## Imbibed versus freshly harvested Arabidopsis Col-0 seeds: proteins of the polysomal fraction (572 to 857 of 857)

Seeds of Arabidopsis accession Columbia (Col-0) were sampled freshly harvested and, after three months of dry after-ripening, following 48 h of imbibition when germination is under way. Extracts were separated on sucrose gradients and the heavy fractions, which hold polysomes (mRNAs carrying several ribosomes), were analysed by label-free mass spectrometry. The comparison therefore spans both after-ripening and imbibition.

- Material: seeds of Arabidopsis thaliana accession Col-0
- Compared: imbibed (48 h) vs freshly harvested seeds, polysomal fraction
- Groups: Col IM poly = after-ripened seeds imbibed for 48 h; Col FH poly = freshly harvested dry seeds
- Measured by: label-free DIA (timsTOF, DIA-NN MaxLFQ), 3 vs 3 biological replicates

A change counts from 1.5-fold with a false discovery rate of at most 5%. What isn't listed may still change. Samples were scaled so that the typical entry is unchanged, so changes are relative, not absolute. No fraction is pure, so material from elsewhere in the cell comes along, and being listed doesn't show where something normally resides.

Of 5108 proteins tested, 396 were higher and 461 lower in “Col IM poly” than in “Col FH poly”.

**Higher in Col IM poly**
Branched-chain-amino-acid aminotransferase-like protein 2 (At5g27410) [Q9ASR4]: 4.3-fold; PI-PLC X domain-containing protein At5g67130 (At5g67130) [Q93XX5]: 4.2-fold; Chalcone synthase (CHS) [P13114]: 4.2-fold; non-specific serine/threonine protein kinase (PPK4) [F4ISN5]: 4.2-fold; Transmembrane protein (At1g12064) [Q1G3V1]: 4.2-fold; At1g62120 (MTERF32) [Q6DBE5]: 4.2-fold; CLIP-associated protein (CLASP) [Q8RWY6]: 4.2-fold; 26S proteasome regulatory subunit 7 homolog A (RPT1A) [Q9SSB5]: 4.2-fold; Superoxide dismutase [Fe] 3, chloroplastic (FSD3) [Q9FMX0]: 4.2-fold; Ubiquitin carboxyl-terminal hydrolase 3 (UBP3) [O24454]: 4.1-fold; Nucleoside diphosphate kinase III, chloroplastic/mitochondrial (NDPK3) [O49203]: 4.1-fold; Cysteine desulfurase, mitochondrial (NIFS1) [O49543]: 4.1-fold; Coatomer subunit alpha-1 (At1g62020/At2g21390) [Q94A40]: 4.1-fold; DEAD-box ATP-dependent RNA helicase 5 (RH5) [Q9C551]: 4.1-fold; Protein arginine N-methyltransferase 1.1 (PRMT11) [Q9SU94]: 4.1-fold; Cytochrome P450 71B6 (CYP71B6) [O65787]: 4.1-fold; Protochlorophyllide reductase C, chloroplastic (PORC) [O48741]: 4.1-fold; ADP-ribosylation factor GTPase-activating protein AGD7 (AGD7) [O80925]: 4.1-fold; Membrane protein of ER body-like protein (MEBL) [Q8LPT3]: 4.1-fold; SH3 domain-containing protein (TASH3) [F4IL68]: 4-fold; 6,7-dimethyl-8-ribityllumazine synthase (At3g32930) [Q9LHC4]: 4-fold; Polyribonucleotide nucleotidyltransferase 1, chloroplastic (PNP1) [Q8GZQ3]: 4-fold; Ribosomal protein L1p/L10e family (T20N10_10) [Q9LXT5]: 4-fold; Protein MOR1 (MOR1) [Q94FN2]: 4-fold; Nucleolar complex-associated protein 3 (NOC3) [F4IDJ0]: 4-fold; Peroxisomal ATPase PEX6 (PEX6) [Q8RY16]: 4-fold; Protein transport protein SEC13 homolog B (SEC13B) [O64740]: 4-fold; Conserved oligomeric Golgi complex subunit 2 (COG2) [F4JRR1]: 4-fold.
Ras-related protein RABA2a (RABA2A) [O04486]: 3.9-fold; Thioredoxin domain-containing protein 9 homolog (At2g18990) [O64628]: 3.9-fold; Glycerol kinase (GLPK) [Q9M8L4]: 3.9-fold; Cytochrome b-c1 complex subunit 10, mitochondrial (UCRY) [Q94K78]: 3.9-fold; ARM repeat superfamily protein (At5g36230) [A0A1P8BB34]: 3.9-fold; NADH dehydrogenase [ubiquinone] 1 beta subcomplex subunit 9 (CIB22) [Q945M1]: 3.9-fold; Ribosome biogenesis protein WDR12 homolog (WDR12) [Q9LF27]: 3.9-fold; Leucine-rich repeat (LRR) family protein (At5g12940) [Q9LXU5]: 3.9-fold; Crooked neck protein, putative / cell cycle protein (At3g13210) [F4JC74]: 3.9-fold; Protein KTI12 homolog (KTI12) [Q9LMH0]: 3.9-fold; UDP-glucose 6-dehydrogenase 3 (UGD3) [Q9LF33]: 3.8-fold; ATPase 3, plasma membrane-type (AHA3) [P20431]: 3.8-fold; Exocyst complex component SEC15A (SEC15A) [Q9LXX6]: 3.8-fold; Protein EXPORTIN 1A (XPO1) [Q9SMV6]: 3.8-fold; L-ascorbate peroxidase 3 (APX3) [Q42564]: 3.8-fold; Emb|CAB87702.1 (ATHD-1) [Q9FMT6]: 3.8-fold; Aspartate aminotransferase 3, chloroplastic (ASP3) [P46644]: 3.8-fold; 26S proteasome regulatory subunit 4 homolog A (RPT2A) [Q9SZD4]: 3.8-fold; Actin-related protein 9 (ARP9) [Q9LSW2]: 3.8-fold; Adenylate kinase 4 (ADK1) [O82514]: 3.7-fold; Lon protease homolog 2, peroxisomal (LON2) [O64948]: 3.7-fold; Isocitrate lyase (ICL) [P28297]: 3.7-fold; Bifunctional dTDP-4-dehydrorhamnose 3,5-epimerase/dTDP-4-dehydrorhamnose reductase (NRS/ER) [Q9LQ04]: 3.7-fold; Probable sucrose-phosphate synthase 3 (SPS3) [Q8RY24]: 3.7-fold; Cysteine proteinase RD21A (RD21A) [P43297]: 3.7-fold; 2,3-bisphosphoglycerate-independent phosphoglycerate mutase 1 (PGM1) [O04499]: 3.7-fold; Probable methyltransferase PMT2 (At1g26850) [B9DFI7]: 3.7-fold; Probable inactive receptor kinase At1g27190 (At1g27190) [O04567]: 3.6-fold.
AT4g39960/T5J17_130 (DJA5) [Q940V1]: 3.6-fold; Phosphatidylinositol 4-kinase alpha 1 (PI4KA1) [Q9SXA1]: 3.6-fold; Actin-2 (ACT2/ACT8) [Q96292]: 3.6-fold; Protein REDUCED CHLOROPLAST COVERAGE 3 (REC3) [F4HZK4]: 3.6-fold; Conserved oligomeric Golgi complex subunit 6 (COG6) [Q6NMI3]: 3.6-fold; Coatomer subunit alpha-2 (At2g21390) [Q9SJT9]: 3.6-fold; Gamma-tubulin complex component 3 (GCP3) [Q9FG37]: 3.6-fold; N-terminal acetyltransferase A complex auxiliary subunit NAA15 (NAA15) [Q8VZM1]: 3.5-fold; Transducin/WD40 repeat-like superfamily protein (TWD40-2) [F4KIH8]: 3.5-fold; Phospholipase A I (PLA1) [F4HX15]: 3.5-fold; Cytoplasmic tRNA 2-thiolation protein 2 (CTU2) [O65628]: 3.5-fold; La protein 1 (LA1) [Q93ZV7]: 3.5-fold; Peroxisomal fatty acid beta-oxidation multifunctional protein MFP2 (MFP2) [Q9ZPI5]: 3.5-fold; Serine/threonine-protein phosphatase 2A 65 kDa regulatory subunit A gamma isoform (PP2AA3) [Q38951]: 3.4-fold; GMP synthase [glutamine-hydrolyzing] (At1g63660) [Q9CAD1]: 3.4-fold; NADPH--cytochrome P450 reductase 2 (ATR2) [Q9SUM3]: 3.4-fold; Ketol-acid reductoisomerase, chloroplastic (At3g58610) [Q05758]: 3.4-fold; Cullin-3A (CUL3A) [Q9ZVH4]: 3.4-fold; phosphoribosylaminoimidazole carboxylase (At2g37690) [Q84TI2]: 3.4-fold; ARM repeat superfamily protein (KETCH1) [Q93VS8]: 3.4-fold; Geranylgeranyl transferase type-2 subunit alpha 1 (RGTA1) [Q8VYB7]: 3.4-fold; Glycerol-3-phosphate dehydrogenase [NAD(+)] At3g07690, cytosolic (At3g07690) [Q9S785]: 3.4-fold; Dem-like protein (At4g33400) [Q9SZB7]: 3.4-fold; ABC transporter F family member 3 (ABCF3) [Q8H0V6]: 3.4-fold; Vacuolar protein-sorting-associated protein 11 homolog (VPS11) [Q9SJ40]: 3.4-fold; Protein ROOT HAIR DEFECTIVE 3 (RHD3) [P93042]: 3.4-fold; Tetratricopeptide repeat (TPR)-like superfamily protein (TRAPPC12) [O65669]: 3.3-fold; Protein prenylyltransferase superfamily protein (MJG14.18) [F4K5W3]: 3.3-fold.
At2g43770 (At2g43770) [O22826]: 3.3-fold; Small ribosomal subunit protein uS11c (rps11) [P56802]: 3.3-fold; Protein unc-13 homolog (PATROL1) [Q8RX56]: 3.3-fold; Large ribosomal subunit protein uL3c (RPL3A) [Q9SKX4]: 3.3-fold; Eukaryotic translation initiation factor 3 subunit C (TIF3C1) [O49160]: 3.3-fold; Eukaryotic translation initiation factor 3 subunit M (At5g15610) [Q9LF21]: 3.3-fold; Small ribosomal subunit protein uS15c (rps15) [P56805]: 3.3-fold; Auxin-responsive GH3 family protein (At5g13360) [F4K2J2]: 3.3-fold; Protoporphyrinogen oxidase 1, chloroplastic (PPOX1) [P55826]: 3.2-fold; ABC transporter F family member 1 (ABCF1) [Q9FJH6]: 3.2-fold; Tubulin beta-4 chain (TUBB4) [P24636]: 3.2-fold; Multiple organellar RNA editing factor 9, chloroplastic (MORF9) [Q9LPZ1]: 3.2-fold; Putative 4-hydroxy-4-methyl-2-oxoglutarate aldolase 3 (At5g56260) [Q9FH13]: 3.2-fold; Serine carboxypeptidase-like 42 (SCPL42) [Q9FH05]: 3.2-fold; Nucleolar protein (At1g63810) [Q0WVM5]: 3.2-fold; Annexin D1 (ANN1) [Q9SYT0]: 3.2-fold; Receptor-like kinase TMK4 (TMK4) [Q9LK43]: 3.2-fold; Mediator of RNA polymerase II transcription subunit 27 (MED27) [Q8RWM3]: 3.2-fold; Methylenetetrahydrofolate reductase (NADH) 1 (MTHFR1) [Q9SE60]: 3.2-fold; Carbon catabolite repressor protein 4 homolog 1 (CCR4-1) [Q8W0Z9]: 3.2-fold; Protein ASPARTIC PROTEASE IN GUARD CELL 1 (ASPG1) [Q9LS40]: 3.1-fold; Ubiquitin carboxyl-terminal hydrolase-related protein (At3g47910) [F4JCR3]: 3.1-fold; Vacuolar protein sorting-associated protein 51 homolog (VPS51) [Q0WQ75]: 3.1-fold; Replication factor C subunit 2 (RFC2) [Q9CAM7]: 3.1-fold; Large ribosomal subunit protein uL1c (At2g42710) [Q8RWT4]: 3.1-fold; E3 ubiquitin-protein ligase UPL2 (UPL2) [Q8H0T4]: 3.1-fold; RuvB-like helicase (ISE4) [Q9FJW0]: 3-fold; Putative rRNA methyltransferase (TRM7B) [F4JTD2]: 3-fold.
Peptide-N(4)-(N-acetyl-beta-glucosaminyl)asparagine amidase (PNG1) [Q9FGY9]: 3-fold; Probable carboxylesterase 18 (CXE18) [Q9LT10]: 3-fold; Protein SWEETIE (SWEETIE) [F4HRS2]: 3-fold; TATA-binding protein-associated factor BTAF1 (BTAF1) [B5BT18]: 3-fold; Dehydrin COR47 (COR47) [P31168]: 3-fold; 26S proteasome non-ATPase regulatory subunit 14 homolog (RPN11) [Q9LT08]: 3-fold; Brefeldin A-inhibited guanine nucleotide-exchange protein 1 (BIG1) [F4JSZ5]: 2.9-fold; Exportin-T (PSD) [Q7PC79]: 2.9-fold; Cyclin-dependent kinase A-1 (CDKA-1) [P24100]: 2.8-fold; Single-stranded DNA-binding protein WHY1, chloroplastic (WHY1) [Q9M9S3]: 2.8-fold; AP-2 complex subunit sigma (AP17) [Q84WL9]: 2.8-fold; AT5g16210/T21H19_130 (At5g16210) [Q8VYW7]: 2.8-fold; Uncharacterized protein T1P2.9 (At1g29980) [Q9C8S1]: 2.8-fold; Replication factor C subunit 5 (RFC5) [Q9CAQ8]: 2.8-fold; Protein SUPPRESSOR OF K(+) TRANSPORT GROWTH DEFECT 1 (SKD1) [Q9ZNT0]: 2.7-fold; Metal ion-binding protein (At3g62010) [F4IX22]: 2.7-fold; Small ribosomal subunit protein uS9m (RPS9M) [Q8L6Z4]: 2.5-fold; E3 ubiquitin-protein ligase UPL1 (UPL1/UPL2) [Q8GY23]: 2.5-fold; Translation initiation factor eIF2B subunit beta (At3g07300) [B3H7H1]: 2.5-fold; Conserved oligomeric Golgi complex subunit 5 (COG5) [Q9C9V9]: 2.4-fold.

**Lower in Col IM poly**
D-xylose-proton symporter-like 2 (At5g17010) [Q6AWX0]: 4.1-fold; AT-hook motif nuclear-localized protein 25 (AHL25) [Q6DBQ1]: 4.1-fold; Choline transporter-like protein (F20M13.200) [Q93YN6]: 4.1-fold; 4-hydroxyphenylpyruvate dioxygenase (HPD) [P93836]: 4-fold; DUF21 domain-containing protein At2g14520 (CBSDUF3) [Q9ZQR4]: 4-fold; Lipoamide acyltransferase component of branched-chain alpha-keto acid dehydrogenase complex, mitochondrial (BCE2) [Q9M7Z1]: 4-fold; Receptor like protein 29 (RLP29) [Q9SJH6]: 4-fold; K(+) efflux antiporter 3, chloroplastic (KEA3) [Q9M0Z3]: 4-fold; Probable aldo-keto reductase 4 (At1g60710) [Q93ZN2]: 4-fold; 2-nitropropane dioxygenase-like protein (MSJ1.9) [Q9FMG0]: 4-fold; Vacuolar fusion protein MON1 homolog (MON1) [Q9SKN1]: 4-fold; Protein STRUBBELIG-RECEPTOR FAMILY 7 (SRF7) [Q9LUL4]: 4-fold.
3-hydroxyacyl-[acyl-carrier-protein] dehydratase (At5g10160) [Q9LX13]: 4-fold; Chloroplast envelope quinone oxidoreductase homolog (CEQORH) [Q9SV68]: 4-fold; Leucine aminopeptidase 2, chloroplastic (LAP2) [Q944P7]: 3.9-fold; Maspardin (At4g12230) [Q9STI8]: 3.9-fold; Lipoxygenase 2, chloroplastic (LOX2) [P38418]: 3.9-fold; Probable cinnamyl alcohol dehydrogenase 1 (CAD1) [Q9CAI3]: 3.9-fold; Acyl-CoA-binding domain-containing protein 2 (ACBP2) [Q9STP8]: 3.9-fold; Chlorophyllase-2 (CLH2) [Q9M7I7]: 3.9-fold; Acyl-CoA-binding domain-containing protein 1 (ACBP1) [Q9SM23]: 3.9-fold; Receptor-like kinase TMK3 (TMK3) [Q9SIT1]: 3.9-fold; RNA-binding protein BRN1 (BRN1) [Q8LFS6]: 3.9-fold; Probable peroxygenase 4 (PXG4) [Q9CAB7]: 3.8-fold.
Histone H2B.8 (At3g53650) [Q9LFF6]: 3.8-fold; 7-dehydrocholesterol reductase-like protein (F6I1.17) [Q9FZ43]: 3.8-fold; Protein EARLY-RESPONSIVE TO DEHYDRATION 7, chloroplastic (ERD7) [O48832]: 3.8-fold; Aluminum induced protein with YGL and LRDR motifs (AILP1) [Q94BR2]: 3.8-fold; Oil body-associated protein 1A (OBAP1A) [Q9ZVY7]: 3.8-fold; Urease (URE) [Q9SR52]: 3.8-fold; Transmembrane/coiled-coil protein (DUF726) (At4g36210) [B3H797]: 3.8-fold; Short-chain dehydrogenase reductase 3c (SDR3c) [O80714]: 3.8-fold; UDP-glycosyltransferase 87A2 (UGT87A2) [O64733]: 3.8-fold; 3-ketoacyl-CoA thiolase 5, peroxisomal (KAT5) [Q570C8]: 3.8-fold; Heat shock protein 90-1 (HSP90-1) [P27323]: 3.8-fold; Beta-galactosidase 3 (BGAL3) [Q9SCV9]: 3.8-fold.
Uncharacterized protein At2g37660, chloroplastic (At2g37660) [O80934]: 3.7-fold; DNAJ heat shock N-terminal domain-containing protein (At1g21080) [F4HWD5]: 3.7-fold; Homogentisate 1,2-dioxygenase (HGO) [Q9ZRA2]: 3.7-fold; Ubiquitin-conjugating enzyme E2 30 (UBC30) [Q9FKT3]: 3.7-fold; Dihydrolipoyl dehydrogenase 1, chloroplastic (LPD1) [A8MS68]: 3.7-fold; Stearoyl-[acyl-carrier-protein] 9-desaturase 5, chloroplastic (S-ACP-DES5) [Q9M879]: 3.7-fold; AT3g61870/F21F14_40 (F21F14.40) [Q9M277]: 3.7-fold; Neutral ceramidase 1 (NCER1) [F4HQM3]: 3.7-fold; UNC93-like protein 3 (At3g09470) [Q94AA1]: 3.7-fold; Probable ADP-ribosylation factor GTPase-activating protein AGD9 (AGD9) [Q9FIQ0]: 3.7-fold; Protein argonaute 1 (AGO1) [O04379]: 3.6-fold; Ferredoxin--NADP reductase, leaf isozyme 2, chloroplastic (LFNR2) [Q8W493]: 3.6-fold.
FAD/NAD(P)-binding oxidoreductase family protein (At1g57770) [Q9FVR9]: 3.6-fold; Phosphatidate cytidylyltransferase 2 (CDS2) [O49639]: 3.6-fold; Coiled-coil protein (At1g16210) [Q8VYC9]: 3.6-fold; TPR repeat-containing thioredoxin TDX (TDX) [Q8VWG7]: 3.6-fold; Nuclear pore complex protein NUP50A (NUP50A) [Q9C829]: 3.6-fold; NADP-dependent glyceraldehyde-3-phosphate dehydrogenase (ALDH11A3) [Q1WIQ6]: 3.6-fold; Senescence/dehydration-associated protein-like protein (At3g21600) [Q9LVE6]: 3.6-fold; ATPase 11, plasma membrane-type (AHA11) [Q9LV11]: 3.6-fold; Beta-1,2-xylosyltransferase (XYLT) [Q9LDH0]: 3.6-fold; 11-beta-hydroxysteroid dehydrogenase 1A (HSD1) [P0DKC5]: 3.5-fold; Syntaxin-21 (SYP21) [Q39233]: 3.5-fold; Vacuolar protein sorting-associated protein 26A (VPS26A/VPS26B) [Q9FJD0]: 3.5-fold.
Dihydrolipoyllysine-residue acetyltransferase component 3 of pyruvate dehydrogenase complex, mitochondrial (At1g54220) [Q5M729]: 3.5-fold; Beta-ureidopropionase (PYD3) [Q8H183]: 3.5-fold; Probable 3-hydroxyisobutyrate dehydrogenase-like 1, mitochondrial (At4g29120) [Q9SZE1]: 3.5-fold; Peroxiredoxin-2E, chloroplastic (PRXIIE) [Q949U7]: 3.5-fold; At1g09500/F14J9_16 (At1g09500) [O80533]: 3.5-fold; ATP-dependent DNA helicase 2 subunit KU80 (KU80) [Q9FQ09]: 3.5-fold; At2g27260/F12K2.16 (At2g27260) [Q9XIN3]: 3.5-fold; At3g03320 (At3g03320) [Q9SRN6]: 3.5-fold; Fructose-bisphosphate aldolase 3, chloroplastic (FBA3) [Q9ZU52]: 3.5-fold; AT-hook motif nuclear-localized protein 11 (AHL11) [Q8L7L5]: 3.5-fold; Subtilisin-like protease SBT1.4 (SBT1.4) [Q9LVJ1]: 3.4-fold; No exine formation 1 (NEF1) [A0A1P8BD81]: 3.4-fold.
Glutamate--glyoxylate aminotransferase 2 (GGAT2) [Q9S7E9]: 3.4-fold; Glucose and ribitol dehydrogenase homolog 2 (At3g05260) [Q9MA93]: 3.4-fold; Glucan endo-1,3-beta-glucosidase 4 (At3g13560) [Q94CD8]: 3.4-fold; Expressed protein (At2g33845) [Q8RYC3]: 3.4-fold; Ypt/Rab-GAP domain of gyp1p superfamily protein (At1g04830) [F4I5T4]: 3.4-fold; Serine carboxypeptidase-like 17 (SCPL17) [Q9C7D6]: 3.4-fold; SNF1-related protein kinase regulatory subunit gamma-1-like (CBSCBS2) [Q9CAR3]: 3.3-fold; Myb-like protein X (At4g33740) [Q67YL8]: 3.3-fold; Malonate--CoA ligase (AAE13) [Q8H151]: 3.3-fold; Equilibrative nucleotide transporter 1 (ENT1) [Q8VXY7]: 3.3-fold; Flavonol 3-O-glucosyltransferase UGT76E12 (UGT76E12) [Q94AB5]: 3.3-fold; Heat shock 70 kDa protein 8 (HSP70-8) [Q9SKY8]: 3.3-fold.
Probable pectinesterase/pectinesterase inhibitor 64 (PME64) [Q8L7Q7]: 3.3-fold; Alpha/beta hydrolase family protein (At1g15060) [Q8RX69]: 3.3-fold; 2-oxoadipate dioxygenase/decarboxylase, chloroplastic (At1g07040) [Q9LMJ7]: 3.3-fold; Alpha/beta-Hydrolases superfamily protein (At5g19050) [Q94IU8]: 3.3-fold; Vacuolar-sorting protein BRO1 (BRO1) [F4HXZ1]: 3.3-fold; Heat shock 70 kDa protein 4 (HSP70-4) [Q9LHA8]: 3.3-fold; Translocon-associated protein subunit alpha (At2g16595) [Q6AWS7]: 3.3-fold; Protein REVERSION-TO-ETHYLENE SENSITIVITY1 (RTE1) [F4ITL6]: 3.3-fold; Organellar oligopeptidase A, chloroplastic/mitochondrial (OOP) [Q94AM1]: 3.2-fold; Aldehyde oxidase GLOX (RUBY) [Q93Z02]: 3.2-fold; Rhodanese-like domain-containing protein 4, chloroplastic (STR4) [Q9M158]: 3.2-fold; Berberine bridge enzyme-like 22 (FAD-OXR) [Q9SUC6]: 3.2-fold.
Transcription factor Pur-alpha 1 (PURA1) [Q9SKZ1]: 3.2-fold; Uncharacterized protein At5g02240 (At5g02240) [Q94EG6]: 3.2-fold; Probable aldo-keto reductase 2 (AGD2) [Q84M96]: 3.1-fold; ATP-dependent 6-phosphofructokinase 2 (PFK2) [Q9FIK0]: 3.1-fold; Leucine-rich repeat protein kinase family protein (At1g10850) [Q940B9]: 3.1-fold; Carbon catabolite repressor protein 4 homolog 6 (CCR4-6) [Q8VYU4]: 3.1-fold; Glucose-6-phosphate isomerase 1, chloroplastic (PGI1) [Q8H103]: 3.1-fold; PHD finger protein ALFIN-LIKE 7 (AL7/AL6) [Q8LA16]: 3.1-fold; Alcohol dehydrogenase-like protein (At3g26770) [Q9LW34]: 3.1-fold; Oleosin 21.2 kDa (At5g40420) [Q39165]: 3.1-fold; Alpha/beta-Hydrolases superfamily protein (At3g48410) [A0A1I9LMU3]: 3-fold; Ubiquinone biosynthesis monooxygenase COQ6, mitochondrial (COQ6) [F4J6I6]: 3-fold.
AT4g21580/F18E5_200 (F18E5.200) [O65423]: 3-fold; 2-methyl-6-phytyl-1,4-hydroquinone methyltransferase, chloroplastic (VTE3) [Q9LY74]: 3-fold; Phosphoribosylglycinamide formyltransferase, chloroplastic (PUR3) [P52422]: 3-fold; Peptidyl-prolyl cis-trans isomerase CYP38, chloroplastic (CYP38) [Q9SSA5]: 3-fold; mRNA-decapping enzyme-like protein (At1g08370) [Q9SJF3]: 3-fold; Probable aldo-keto reductase 5 (At1g60730) [Q9ASZ9]: 3-fold; Malonyl-CoA decarboxylase family protein (At4g04320) [Q7Y1Z8]: 3-fold; Protein OSB4, chloroplastic (OSB4) [Q9FYJ2]: 3-fold; Dihydrolipoyllysine-residue acetyltransferase component 4 of pyruvate dehydrogenase complex, chloroplastic (LTA2) [Q9SQI8]: 3-fold; 2-Cys peroxiredoxin BAS1, chloroplastic (BAS1/At5g06290) [Q96291]: 3-fold; Isocitrate dehydrogenase [NAD] catalytic subunit 6, mitochondrial (IDH6) [Q8LG77]: 3-fold; Vacuolar protein sorting-associated protein 26B (VPS26B) [Q9T091]: 3-fold.
Acetylserotonin O-methyltransferase (ASMT) [Q9T003]: 3-fold; Pyruvate decarboxylase 2 (PDC2) [Q9FFT4]: 2.9-fold; Uncharacterized TPR repeat-containing protein At1g05150 (At1g05150) [O23052]: 2.9-fold; Ubiquinone biosynthesis protein (COQ9) [F4IE14]: 2.9-fold; Stearoyl-[acyl-carrier-protein] 9-desaturase 7, chloroplastic (FAB2) [O22832]: 2.9-fold; PsbP domain-containing protein 4, chloroplastic (PPD4) [O49292]: 2.9-fold; Prolyl carboxypeptidase like protein (At4g36195) [Q94CC6]: 2.9-fold; Fatty-acid-binding protein 1 (FAP1) [Q9M1X2]: 2.9-fold; Leucine aminopeptidase 3, chloroplastic (LAP3/LAP2) [Q8RX72]: 2.9-fold; Probable E3 ubiquitin-protein ligase LOG2 (LOG2) [Q9S752]: 2.9-fold; Alcohol dehydrogenase transcription factor Myb/SANT-like family protein (At2g44730) [O80512]: 2.8-fold; Probable cytosolic oligopeptidase A (CYOP) [Q949P2]: 2.8-fold.
D-2-hydroxyglutarate dehydrogenase, mitochondrial (D2HGDH) [O23240]: 2.8-fold; Glycosyltransferase (At1g75420) [Q7Y217]: 2.8-fold; Cytochrome P450 98A3 (CYP98A3) [O22203]: 2.8-fold; TolB protein-like protein (At4g01870) [A0A1P8B8B4]: 2.8-fold; L-galactose dehydrogenase (LGALDH) [O81884]: 2.7-fold; Heteroglycan glucosidase 1 (HGL1) [A0A1I9LTS6]: 2.7-fold; Polyadenylate-binding protein RBP45B (RBP45B) [Q9SAB3]: 2.7-fold; 2-C-methyl-D-erythritol 4-phosphate cytidylyltransferase, chloroplastic (ISPD) [P69834]: 2.7-fold; Sugar transporter ERD6-like 5 (At1g54730) [Q3ECP7]: 2.7-fold; Heterogeneous nuclear ribonucleoprotein Q (LIF2) [Q9ASP6]: 2.7-fold; beta-galactosidase (At3g54440) [F4JCX1]: 2.7-fold; 14-3-3-like protein GF14 mu (GRF9) [Q96299]: 2.7-fold.
Pyridine nucleotide-disulfide oxidoreductase domain-containing protein 2 (At5g49555) [F4K658]: 2.7-fold; ABC transporter C family member 14 (ABCC14) [Q9LZJ5]: 2.6-fold; AT1G11360 protein (At1g11360) [C0Z2J1]: 2.6-fold; Probable alpha-mannosidase At5g13980 (At5g13980) [Q8LPJ3]: 2.5-fold; Phosphatidylinositol 3,4,5-trisphosphate 3-phosphatase and protein-tyrosine-phosphatase PTEN2A (PTEN2A) [Q9LT75]: 2.5-fold; Peptidyl-prolyl cis-trans isomerase FKBP62 (FKBP62) [Q38931]: 2.5-fold; Pectinesterase 31 (PME31) [Q9LVQ0]: 2.5-fold; ATP-dependent (S)-NAD(P)H-hydrate dehydratase (At5g19150) [Q94AF2]: 2.5-fold; Hsp70-Hsp90 organizing protein 2 (HOP2) [Q5XEP2]: 2.4-fold; Glucose-6-phosphate 1-dehydrogenase 6, cytoplasmic (G6PD6) [Q9FJI5]: 2.3-fold.